# copa Coatomer subunit alpha in Xenopus tropicalis

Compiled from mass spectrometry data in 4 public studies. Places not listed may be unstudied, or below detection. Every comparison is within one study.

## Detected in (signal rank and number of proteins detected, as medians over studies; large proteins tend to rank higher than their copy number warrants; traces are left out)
- back skin  rank 380 of 2100 (1 study)
- toe tip with claw  rank 400 of 2100 (1 study)
- toe tip  rank 680 of 2300 (1 study)
- embryo  rank 1200 of 1900 (1 study)

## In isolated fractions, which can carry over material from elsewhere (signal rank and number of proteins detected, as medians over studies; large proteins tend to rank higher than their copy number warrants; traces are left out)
- skin, stratum corneum  rank 140 of 1200 (1 study)

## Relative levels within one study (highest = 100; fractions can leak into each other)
- toe tip with claw 100, back skin 98, toe tip 38

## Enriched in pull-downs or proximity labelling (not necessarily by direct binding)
- HA-E2f1 pull-down vs control pull-down, in anti-HA immunoprecipitates from stage 8 Xenopus tropicalis embryos: 2.8x (n=2)

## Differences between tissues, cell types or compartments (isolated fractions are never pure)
- clawless outer toe tips vs back skin, in Xenopus tropicalis: 2.8x lower (n=3)